**Copper chelation with BCS versus vehicle in human SEM leukemia cells: polar metabolites**

SEM leukemia cells were grown for two weeks with 50 µM bathocuproinedisulfonic acid (BCS), which chelates extracellular copper, or with vehicle. Copper is a cofactor of cytochrome c oxidase (complex IV), so long-term chelation can impair mitochondrial respiration and the reactions that depend on it.

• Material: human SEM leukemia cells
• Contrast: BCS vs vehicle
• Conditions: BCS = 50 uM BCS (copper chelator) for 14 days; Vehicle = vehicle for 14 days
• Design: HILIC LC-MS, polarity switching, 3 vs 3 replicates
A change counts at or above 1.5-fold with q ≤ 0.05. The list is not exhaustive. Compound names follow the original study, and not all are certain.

Of 95 compounds tested, 19 were higher and 11 lower in “BCS” than in “Vehicle”.

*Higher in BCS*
Phosphoethanolamine: 18x; Dihydroorotic acid: 13x; Ureidosuccinic acid: 12x; CDP-choline: 5.8x; Glycerol 3-phosphate: 5.1x; GMP: 4.8x; IMP: 4.7x; Sedoheptulose 7-phosphate: 3.8x; AMP: 3.8x; Glyceraldehyde 3-phosphate: 3.5x; DHAP: 3.5x; Succinic acid: 3.2x; UMP: 2.7x; Fructose 6-phosphate or Glucose 1-phosphate: 2.4x; GDP: 2.2x; NADH: 2x; CMP: 1.9x; ADP: 1.7x; Glutathione disulfide: 1.6x.

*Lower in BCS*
cis-Aconitic acid: 2.6x; Citric acid: 2.5x; Aspartic acid: 2.4x; UDP-GlcNAc: 2.3x; Phosphoenolpyruvic acid: 2.3x; Cystathionine: 2.3x; UTP: 1.7x; CTP: 1.7x; CAR 3:0: 1.6x; 3-Methyl-2-oxovaleric acid: 1.6x.
Uric acid: 1.5x.

The pyrimidine intermediates dihydroorotic acid and ureidosuccinic acid rise more than tenfold. This fits a block at dihydroorotate dehydrogenase, which needs a working respiratory chain. Aspartic acid, citric acid and cis-aconitic acid fall, while glycerol 3-phosphate and NADH rise, as expected when NAD+ regeneration by respiration is impaired.